**LOC_Os03g61800 Glycoside hydrolase family 28 protein, putative, expressed in Oryza sativa**

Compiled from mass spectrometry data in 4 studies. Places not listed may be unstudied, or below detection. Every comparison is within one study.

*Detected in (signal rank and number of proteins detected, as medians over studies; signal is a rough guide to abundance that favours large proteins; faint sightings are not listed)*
leaf (Oryza sativa with Magnaporthe oryzae): #1400 of 2300 (1 study)
shoot (Oryza sativa with Rhizoctonia solani): #2700 of 4300 (1 study)
shoot: #2700 of 4300 (1 study)
leaf: #3300 of 6200 (3 studies, 350 to 6700)